Protein disulfide-isomerase (LOC107905224) in Gossypium hirsutum

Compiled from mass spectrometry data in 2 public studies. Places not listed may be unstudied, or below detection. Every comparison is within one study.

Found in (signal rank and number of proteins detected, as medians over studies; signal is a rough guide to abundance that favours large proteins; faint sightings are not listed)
pollen, tetrad stage	#130 of 4400 (1 study)
pollen, uninucleate microspore stage	#150 of 4400 (1 study)
pollen, binucleate microspore stage	#270 of 4500 (1 study)
leaf	#220 of 3000 (1 study)
mature pollen	#320 of 4400 (1 study)
pollen	#320 of 810 (1 study)